Title: 2',3'-cyclic-nucleotide 3'-phosphodiesterase (CNP), Macaca fascicularis

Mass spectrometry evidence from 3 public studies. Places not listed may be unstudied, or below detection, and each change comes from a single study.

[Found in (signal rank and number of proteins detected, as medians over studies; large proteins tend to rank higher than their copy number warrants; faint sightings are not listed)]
sperm: rank 910 of 1500 (1 study)
liver: rank 1900 of 4300 (1 study)

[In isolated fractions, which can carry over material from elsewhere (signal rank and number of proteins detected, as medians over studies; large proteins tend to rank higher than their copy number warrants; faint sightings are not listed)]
cerebral cortex, synaptosomes: rank 320 of 7900 (1 study)